## Matrin-type domain-containing protein (SF3A3), Felis catus [A0ABI8AKW4]

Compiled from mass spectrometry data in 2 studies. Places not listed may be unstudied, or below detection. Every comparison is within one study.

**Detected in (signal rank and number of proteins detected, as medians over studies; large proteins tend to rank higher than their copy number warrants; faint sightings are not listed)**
- renal cortex: #1300 of 2600 (1 study)
- renal medulla: #1500 of 2400 (1 study)
- oocytes: #2100 of 3200 (1 study)